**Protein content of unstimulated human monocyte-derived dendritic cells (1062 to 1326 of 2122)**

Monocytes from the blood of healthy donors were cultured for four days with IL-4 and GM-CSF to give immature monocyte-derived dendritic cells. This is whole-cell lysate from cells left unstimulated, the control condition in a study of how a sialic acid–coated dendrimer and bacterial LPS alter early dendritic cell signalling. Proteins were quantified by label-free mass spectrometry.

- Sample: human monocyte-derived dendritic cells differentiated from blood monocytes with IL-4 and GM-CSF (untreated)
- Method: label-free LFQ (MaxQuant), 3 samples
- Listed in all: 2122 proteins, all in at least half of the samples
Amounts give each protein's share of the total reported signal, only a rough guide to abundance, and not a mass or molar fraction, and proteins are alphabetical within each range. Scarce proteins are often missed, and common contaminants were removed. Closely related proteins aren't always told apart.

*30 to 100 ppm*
ABCE1 (ATP-binding cassette sub-family E member 1) [P61221]; ABI1 (Abl interactor 1) [Q8IZP0]; ACSL4 (Long-chain-fatty-acid--CoA ligase 4) [O60488]; ACTL6A (Actin-like protein 6A) [O96019]; ADAM10 (Disintegrin and metalloproteinase domain-containing protein 10) [O14672]; ADAR (Double-stranded RNA-specific adenosine deaminase) [P55265]; AHCYL1 (S-adenosylhomocysteine hydrolase-like protein 1) [O43865]; AKAP12 (A-kinase anchor protein 12) [Q02952]; ALAD (Delta-aminolevulinic acid dehydratase) [P13716]; ALDH16A1 (Aldehyde dehydrogenase family 16 member A1) [Q8IZ83]; ANKFY1 (Rabankyrin-5) [Q9P2R3]; AP1G1 (AP-1 complex subunit gamma-1) [O43747]; AP2B1 (AP-2 complex subunit beta) [P63010]; AP2S1 (AP-2 complex subunit sigma) [P53680]; AP3B1/AP3B2 (AP-3 complex subunit beta-1) [O00203]; AP3D1 (AP-3 complex subunit delta-1) [O14617]; AP3M1/AP3M2 (AP-3 complex subunit mu-1) [Q9Y2T2]; ARF4 (ADP-ribosylation factor 4) [P18085]; ARF5 (ADP-ribosylation factor 5) [P84085]; ARHGAP10 (Rho GTPase-activating protein 10) [A1A4S6].
ARHGAP17 (Rho GTPase-activating protein 17) [Q68EM7]; ARHGAP4 (Rho GTPase-activating protein 4) [P98171]; ARHGEF2 (Rho guanine nucleotide exchange factor 2) [Q92974]; ATP13A1 (Endoplasmic reticulum transmembrane helix translocase) [Q9HD20]; ATP5MK (ATP synthase F(0) complex subunit k, mitochondrial) [Q96IX5]; ATP6V1C1 (V-type proton ATPase subunit C 1) [P21283]; ATP6V1F (V-type proton ATPase subunit F) [Q16864]; ATXN2L (Ataxin-2-like protein) [Q8WWM7]; BACC1 (BPTF-associated chromatin complex component 1) [Q8IXM2]; BCLAF1 (Bcl-2-associated transcription factor 1) [Q9NYF8]; BZW1 (eIF5-mimic protein 2) [Q7L1Q6]; C1QBP (Complement component 1 Q subcomponent-binding protein, mitochondrial) [Q07021]; C1QC (Complement C1q subcomponent subunit C) [P02747]; CALU (Calumenin) [O43852]; CAMK1 (Calcium/calmodulin-dependent protein kinase type 1) [Q14012]; CAPRIN1 (Caprin-1) [Q14444]; CASP3 (Caspase-3) [P42574]; CBL/CBLB (E3 ubiquitin-protein ligase CBL) [P22681]; CCAR2 (Cell cycle and apoptosis regulator protein 2) [Q8N163]; CCDC47 (PAT complex subunit CCDC47) [Q96A33].
CCDC6 (Coiled-coil domain-containing protein 6) [Q16204]; CCDC88A (Girdin) [Q3V6T2]; CD9 (CD9 antigen) [P21926]; CDA (Cytidine deaminase) [P32320]; CDK5 (Cyclin-dependent kinase 5) [Q00535]; CELF2 (CUGBP Elav-like family member 2) [O95319]; CHCHD2/CHCHD2P9 (Coiled-coil-helix-coiled-coil-helix domain-containing protein 2) [Q9Y6H1]; CHD4/CHD5/CHD3 (Chromodomain-helicase-DNA-binding protein 4) [Q14839]; CHORDC1 (Cysteine and histidine-rich domain-containing protein 1) [Q9UHD1]; CHP1 (Calcineurin B homologous protein 1) [Q99653]; CNPY2 (Protein canopy homolog 2) [Q9Y2B0]; CNPY3 (Protein canopy homolog 3) [Q9BT09]; COPS4 (COP9 signalosome complex subunit 4) [Q9BT78]; COPZ1 (Coatomer subunit zeta-1) [P61923]; CPSF6 (Cleavage and polyadenylation specificity factor subunit 6) [Q16630]; CSNK2A1/CSNK2A3 (Casein kinase II subunit alpha) [P68400]; CTBP1 (C-terminal-binding protein 1) [Q13363]; CTSA (Lysosomal protective protein) [P10619]; CTSG (Cathepsin G) [P08311]; CYB5R1 (NADH-cytochrome b5 reductase 1) [Q9UHQ9].
DCK (Deoxycytidine kinase) [P27707]; DDX39A (ATP-dependent RNA helicase DDX39A) [O00148]; DIABLO (Diablo IAP-binding mitochondrial protein) [Q9NR28]; DNAJC13 (DnaJ homolog subfamily C member 13) [O75165]; DNAJC3 (DnaJ homolog subfamily C member 3) [Q13217]; DNAJC7 (DnaJ homolog subfamily C member 7) [Q99615]; DPP7 (Dipeptidyl peptidase 2) [Q9UHL4]; DUSP3 (Dual specificity protein phosphatase 3) [P51452]; DYNLL1 (Dynein light chain 1, cytoplasmic) [P63167]; DYNLRB1/DYNLRB2 (Dynein light chain roadblock-type 1) [Q9NP97]; EIF1/EIF1B (Eukaryotic translation initiation factor 1) [P41567]; EIF2A (Eukaryotic translation initiation factor 2A) [Q9BY44]; EIF3D (Eukaryotic translation initiation factor 3 subunit D) [O15371]; EIF3H (Eukaryotic translation initiation factor 3 subunit H) [O15372]; EIF3M (Eukaryotic translation initiation factor 3 subunit M) [Q7L2H7]; EIF5 (Eukaryotic translation initiation factor 5) [P55010]; ENSA (Alpha-endosulfine) [O43768]; EPS15 (Epidermal growth factor receptor substrate 15) [P42566]; ETF1 (Eukaryotic peptide chain release factor subunit 1) [P62495]; EVI2B (Protein EVI2B) [P34910].
FDPS (Farnesyl pyrophosphate synthase) [P14324]; FGR (Tyrosine-protein kinase Fgr) [P09769]; FHOD1 (FH1/FH2 domain-containing protein 1) [Q9Y613]; G3BP2 (Ras GTPase-activating protein-binding protein 2) [Q9UN86]; GALK1 (Galactokinase) [P51570]; GART (Trifunctional purine biosynthetic protein adenosine-3) [P22102]; GATAD2B (Transcriptional repressor p66-beta) [Q8WXI9]; GGCT (Gamma-glutamylcyclotransferase) [O75223]; GIT2 (ARF GTPase-activating protein GIT2) [Q14161]; GLRX3 (Glutaredoxin-3) [O76003]; GMIP (GEM-interacting protein) [Q9P107]; GMPS (GMP synthase [glutamine-hydrolyzing]) [P49915]; GNPDA1/GNPDA2 (Glucosamine-6-phosphate deaminase 1) [P46926]; GSS (Glutathione synthetase) [P48637]; H1-10 (Histone H1.10) [Q92522]; H6PD (GDH/6PGL endoplasmic bifunctional protein) [O95479]; HARS1 (Histidine--tRNA ligase, cytoplasmic) [P12081]; HDAC2 (Histone deacetylase 2) [Q92769]; HEXB (Beta-hexosaminidase subunit beta) [P07686]; HLA-DMB (HLA class II histocompatibility antigen, DM beta chain) [P28068].
HM13 (Signal peptide peptidase) [Q8TCT9]; HMOX2 (Heme oxygenase 2) [P30519]; HNRNPDL (Heterogeneous nuclear ribonucleoprotein D-like) [O14979]; HPCAL1/HPCA/NCALD (Hippocalcin-like protein 1) [P37235]; HSD17B11 (Estradiol 17-beta-dehydrogenase 11) [Q8NBQ5]; HTT (Huntingtin) [P42858]; HUWE1 (E3 ubiquitin-protein ligase HUWE1) [Q7Z6Z7]; HVCN1 (Voltage-gated hydrogen channel 1) [Q96D96]; IARS1 (Isoleucine--tRNA ligase, cytoplasmic) [P41252]; ICAM1 (Intercellular adhesion molecule 1) [P05362]; ICAM3 (Intercellular adhesion molecule 3) [P32942]; IDH3G (Isocitrate dehydrogenase [NAD] subunit gamma, mitochondrial) [P51553]; IL1RN (Interleukin-1 receptor antagonist protein) [P18510]; INF2 (Inverted formin-2) [Q27J81]; ITGA5 (Integrin alpha-5) [P08648]; ITPA (Inosine triphosphate pyrophosphatase) [Q9BY32]; JPT1 (Jupiter microtubule associated homolog 1) [Q9UK76]; KGD4 (Alpha-ketoglutarate dehydrogenase component 4) [P82909]; LAMTOR2 (Ragulator complex protein LAMTOR2) [Q9Y2Q5]; LETM1 (Mitochondrial proton/calcium exchanger protein) [O95202].
LGALS9/LGALS9B/LGALS9C (Galectin-9) [O00182]; LIMD2 (LIM domain-containing protein 2) [Q9BT23]; LYN (Tyrosine-protein kinase Lyn) [P07948]; LYPLA2 (Acyl-protein thioesterase 2) [O95372]; MARS1 (Methionine--tRNA ligase, cytoplasmic) [P56192]; MESD (LRP chaperone MESD) [Q14696]; MGST1 (Microsomal glutathione S-transferase 1) [P10620]; MLEC (Malectin) [Q14165]; MOGS (Mannosyl-oligosaccharide glucosidase) [Q13724]; MT-CO3 (Cytochrome c oxidase subunit 3) [P00414]; MTA2 (Metastasis-associated protein MTA2) [O94776]; MYH14 (Myosin-14) [Q7Z406]; MYO9B (Unconventional myosin-IXb) [Q13459]; NAMPT (Nicotinamide phosphoribosyltransferase) [P43490]; NAP1L4 (Nucleosome assembly protein 1-like 4) [Q99733]; NAPRT (Nicotinate phosphoribosyltransferase) [Q6XQN6]; NASP (Nuclear autoantigenic sperm protein) [P49321]; NCEH1 (Neutral cholesterol ester hydrolase 1) [Q6PIU2]; NCF4 (Neutrophil cytosol factor 4) [Q15080]; NDRG2 (Protein NDRG2) [Q9UN36].
NDUFA4 (Cytochrome c oxidase subunit NDUFA4) [O00483]; NDUFS2 (NADH dehydrogenase [ubiquinone] iron-sulfur protein 2, mitochondrial) [O75306]; NDUFS3 (NADH dehydrogenase [ubiquinone] iron-sulfur protein 3, mitochondrial) [O75489]; NDUFS6 (NADH dehydrogenase [ubiquinone] iron-sulfur protein 6, mitochondrial) [O75380]; NDUFV3 (NADH dehydrogenase [ubiquinone] flavoprotein 3, mitochondrial) [P56181]; NIPSNAP2 (Protein NipSnap homolog 2) [O75323]; NMT1/NMT2 (Glycylpeptide N-tetradecanoyltransferase 1) [P30419]; NOMO2/NOMO3 (BOS complex subunit NOMO2) [Q5JPE7]; NOP58 (Nucleolar protein 58) [Q9Y2X3]; NPTN (Neuroplastin) [Q9Y639]; NQO2 (Ribosyldihydronicotinamide dehydrogenase [quinone]) [P16083]; NUDT21 (Cleavage and polyadenylation specificity factor subunit 5) [O43809]; NUDT4/NUDT11/NUDT10 (Diphosphoinositol polyphosphate phosphohydrolase 2) [Q9NZJ9]; NUDT5 (ADP-sugar pyrophosphatase) [Q9UKK9]; NUP93 (Nuclear pore complex protein Nup93) [Q8N1F7]; OGFR (Opioid growth factor receptor) [Q9NZT2]; PAFAH1B2 (Platelet-activating factor acetylhydrolase IB subunit alpha2) [P68402]; PAICS (Bifunctional phosphoribosylaminoimidazole carboxylase/phosphoribosylaminoimidazole succinocarboxamide synthetase) [P22234]; PARP1 (Poly [ADP-ribose] polymerase 1) [P09874]; PARP4 (Protein mono-ADP-ribosyltransferase PARP4) [Q9UKK3].
PCK2/PCK1 (Phosphoenolpyruvate carboxykinase [GTP], mitochondrial) [Q16822]; PCYT1A/PCYT1B (Choline-phosphate cytidylyltransferase A) [P49585]; PDCD4 (Programmed cell death protein 4) [Q53EL6]; PDLIM5 (PDZ and LIM domain protein 5) [Q96HC4]; PECAM1 (Platelet endothelial cell adhesion molecule) [P16284]; PFDN2 (Prefoldin subunit 2) [Q9UHV9]; PITPNB (Phosphatidylinositol transfer protein beta isoform) [P48739]; PITRM1 (Presequence protease, mitochondrial) [Q5JRX3]; PNPLA6 (Patatin-like phospholipase domain-containing protein 6) [Q8IY17]; PPIF (Peptidyl-prolyl cis-trans isomerase F, mitochondrial) [P30405]; PPM1G (Protein phosphatase 1G) [O15355]; PPP6C (Serine/threonine-protein phosphatase 6 catalytic subunit) [O00743]; PPP6R1 (Serine/threonine-protein phosphatase 6 regulatory subunit 1) [Q9UPN7]; PRAM1 (PML-RARA-regulated adapter molecule 1) [Q96QH2]; PRDX2 (Peroxiredoxin-2) [P32119]; PRDX4 (Peroxiredoxin-4) [Q13162]; PREX1 (Phosphatidylinositol 3,4,5-trisphosphate-dependent Rac exchanger 1 protein) [Q8TCU6]; PRG2 (Bone marrow proteoglycan) [P13727]; PRKCB (Protein kinase C beta type) [P05771]; PRTN3 (Myeloblastin) [P24158].
PSMB3 (Proteasome subunit beta type-3) [P49720]; PSMD7 (26S proteasome non-ATPase regulatory subunit 7) [P51665]; PSME3 (Proteasome activator complex subunit 3) [P61289]; PTPA (Serine/threonine-protein phosphatase 2A activator) [Q15257]; PTPRJ (Receptor-type tyrosine-protein phosphatase eta) [Q12913]; PUF60 (Poly(U)-binding-splicing factor PUF60) [Q9UHX1]; PXN (Paxillin) [P49023]; RAB18 (Ras-related protein Rab-18) [Q9NP72]; RAB21 (Ras-related protein Rab-21) [Q9UL25]; RAB35/RAB30 (Ras-related protein Rab-35) [Q15286]; RAB8B (Ras-related protein Rab-8B) [Q92930]; RALB (Ras-related protein Ral-B) [P11234]; RAP1GDS1 (Rap1 GTPase-GDP dissociation stimulator 1) [P52306]; RBBP7 (Histone-binding protein RBBP7) [Q16576]; RBM14 (RNA-binding protein 14) [Q96PK6]; RBM25 (RNA-binding protein 25) [P49756]; RPA1 (Replication protein A 70 kDa DNA-binding subunit) [P27694]; RPA2 (Replication protein A 32 kDa subunit) [P15927]; RPL29 (Large ribosomal subunit protein eL29) [P47914]; RPL8 (Large ribosomal subunit protein uL2) [P62917].
RPS26/RPS26P11 (Small ribosomal subunit protein eS26) [P62854]; RPS6KA3/RPS6KA2/RPS6KA6/… (Ribosomal protein S6 kinase alpha-3) [P51812]; RUVBL2 (RuvB-like 2) [Q9Y230]; SAE1 (SUMO-activating enzyme subunit 1) [Q9UBE0]; SAFB (Scaffold attachment factor B1) [Q15424]; SCFD1 (Sec1 family domain-containing protein 1) [Q8WVM8]; SCRN1 (Secernin-1) [Q12765]; SDF2L1 (Stromal cell-derived factor 2-like protein 1) [Q9HCN8]; SDHB (Succinate dehydrogenase [ubiquinone] iron-sulfur subunit, mitochondrial) [P21912]; SEC13 (Protein SEC13 homolog) [P55735]; SEC23A (Protein transport protein Sec23A) [Q15436]; SEC23B (Protein transport protein Sec23B) [Q15437]; SEC24C (Protein transport protein Sec24C) [P53992]; SF3A3 (Splicing factor 3A subunit 3) [Q12874]; SH3GLB1 (Endophilin-B1) [Q9Y371]; SH3KBP1 (SH3 domain-containing kinase-binding protein 1) [Q96B97]; SLC16A3 (Monocarboxylate transporter 4) [O15427]; SLC25A1 (Tricarboxylate transport protein, mitochondrial) [P53007]; SLC3A2 (Amino acid transporter heavy chain SLC3A2) [P08195]; SLIRP (SRA stem-loop-interacting RNA-binding protein, mitochondrial) [Q9GZT3].
SMARCA5/SMARCA1 (SWI/SNF-related matrix-associated actin-dependent regulator of chromatin subfamily A member 5) [O60264]; SMARCC2 (SWI/SNF complex subunit SMARCC2) [Q8TAQ2]; SNX8 (Sorting nexin-8) [Q9Y5X2]; SOD2 (Superoxide dismutase [Mn], mitochondrial) [P04179]; SPCS1 (Signal peptidase complex subunit 1) [Q9Y6A9]; SPCS2 (Signal peptidase complex subunit 2) [Q15005]; SRPRB (Signal recognition particle receptor subunit beta) [Q9Y5M8]; SRRM2 (Serine/arginine repetitive matrix protein 2) [Q9UQ35]; STAT6 (Signal transducer and activator of transcription 6) [P42226]; STK24 (Serine/threonine-protein kinase 24) [Q9Y6E0]; STMN1 (Stathmin) [P16949]; STOM (Stomatin) [P27105]; STRAP (Serine-threonine kinase receptor-associated protein) [Q9Y3F4]; STT3A (Dolichyl-diphosphooligosaccharide--protein glycosyltransferase subunit STT3A) [P46977]; STX12 (Syntaxin-12) [Q86Y82]; SUCLA2 (Succinate--CoA ligase [ADP-forming] subunit beta, mitochondrial) [Q9P2R7]; SUGT1 (Protein SGT1 homolog) [Q9Y2Z0]; SUN2 (SUN domain-containing protein 2) [Q9UH99]; SWAP70 (Switch-associated protein 70) [Q9UH65]; TAPBP (Tapasin) [O15533].
TARDBP (TAR DNA-binding protein 43) [Q13148]; TICAM2/TMED7 (TIR domain-containing adapter molecule 2) [Q86XR7]; TM9SF2 (Transmembrane 9 superfamily member 2) [Q99805]; TMA7 (Translation machinery-associated protein 7) [Q9Y2S6]; TMEM109 (Voltage-gated monoatomic cation channel TMEM109) [Q9BVC6]; TMEM33 (Transmembrane protein 33) [P57088]; TOMM70 (Mitochondrial import receptor subunit TOM70) [O94826]; TOP2B/TOP2A (DNA topoisomerase 2-beta) [Q02880]; TPD52L2 (Tumor protein D54) [O43399]; TPMT (Thiopurine S-methyltransferase) [P51580]; TRPV2 (Transient receptor potential cation channel subfamily V member 2) [Q9Y5S1]; TTLL12 (Tubulin--tyrosine ligase-like protein 12) [Q14166]; TUBA1A/TUBA3E/TUBAL3 (Tubulin alpha-1A chain) [Q71U36]; TUBB1 (Tubulin beta-1 chain) [Q9H4B7]; TXNDC17 (Thioredoxin domain-containing protein 17) [Q9BRA2]; UBA2 (SUMO-activating enzyme subunit 2) [Q9UBT2]; UBQLN1 (Ubiquilin-1) [Q9UMX0]; UBXN1 (UBX domain-containing protein 1) [Q04323]; UFM1 (Ubiquitin-fold modifier 1) [P61960]; UQCRQ (Cytochrome b-c1 complex subunit 8) [O14949].
USP7 (Ubiquitin carboxyl-terminal hydrolase 7) [Q93009]; VAMP3 (Vesicle-associated membrane protein 3) [Q15836]; VAV1/VAV3 (Proto-oncogene vav) [P15498]; VPS4B (Vacuolar protein sorting-associated protein 4B) [O75351]; XPNPEP1/MANBA (Xaa-Pro aminopeptidase 1) [Q9NQW7].